**At2g40630, Uncharacterized conserved protein (UCP030365) in Arabidopsis thaliana**

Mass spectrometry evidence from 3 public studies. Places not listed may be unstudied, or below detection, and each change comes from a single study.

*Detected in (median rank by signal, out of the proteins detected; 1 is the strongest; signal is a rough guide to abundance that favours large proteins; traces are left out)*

whole plant: rank 4300 of 10000 (1 study)

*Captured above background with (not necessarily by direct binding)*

ACINUSΔRSB-TurboID vs TurboID-YFP control — streptavidin pull-downs from 10-day-old Arabidopsis thaliana seedlings — 2.1× (n=3)
PININ-TurboID vs TurboID-YFP control — streptavidin pull-downs from 10-day-old Arabidopsis thaliana seedlings — quantified only in PININ-TurboID (n=3)
histone H2B-TurboID pull-down vs nuclear TurboID-YFP control — biotin-labelled streptavidin pull-downs from transgenic Arabidopsis thaliana seedlings expressing nuclear TurboID-YFP — 3.2× (n=3)